# TG 16:1_16:1_16:1

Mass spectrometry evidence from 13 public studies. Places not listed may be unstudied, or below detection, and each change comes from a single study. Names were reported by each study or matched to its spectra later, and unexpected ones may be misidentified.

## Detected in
left ventricle (Homo sapiens): 2 studies
22Rv1 cells (Homo sapiens): 1 study
bone (Homo sapiens): 1 study
A375 cells (Homo sapiens): 1 study
MIA PaCa-2 cells (Homo sapiens): 1 study
blood plasma (Homo sapiens): 1 study
adipocyte spheroids (Homo sapiens): 1 study
heart (Mus musculus): 1 study
blood plasma (Mus musculus): 1 study
blood serum (Mus musculus): 1 study
liver (Mus musculus): 1 study
lung (Mus musculus): 1 study
lung (Mus musculus with Mycobacterium tuberculosis): 1 study

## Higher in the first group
hepatocyte-specific Fitm2 knockout vs floxed control, in liver of chow-fed mice: 1.6-fold (n=5)
3 days after induction of differentiation vs preadipocytes, in primary human subcutaneous white preadipocytes expanded in culture and differentiated into adipocytes: 16-fold (n=3)

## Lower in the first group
high-fat diet vs chow diet, both with plain water, in serum of adult male C57BL/6 mice: 2-fold (n=11)